# mfd Transcription-repair-coupling factor in Pseudomonas putida

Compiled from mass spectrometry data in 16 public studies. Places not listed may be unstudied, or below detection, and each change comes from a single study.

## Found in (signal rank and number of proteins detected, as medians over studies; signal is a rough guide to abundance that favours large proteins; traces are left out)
* cultured cells; no. 500 of 2000 (15 studies, middle half 440 to 700)

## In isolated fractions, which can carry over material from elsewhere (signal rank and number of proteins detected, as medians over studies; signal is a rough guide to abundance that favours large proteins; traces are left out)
* cultured cells, membranes; no. 600 of 2400 (1 study)

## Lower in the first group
* Pseudomonas putida KT2440 CRISPRi strains engineered for isoprenol production | CRISPRi PP_0368+PP_0528+PP_0812 vs control strain | 1.7-fold (n=3)
* Pseudomonas putida KT2440 CRISPRi strains engineered for isoprenol production | CRISPRi PP_0812+PP_0813 vs control strain | 1.8-fold (n=3)
* Pseudomonas putida KT2440 CRISPRi strains engineered for isoprenol production | CRISPRi PP_0812+PP_2136 vs control strain | 1.6-fold (n=3)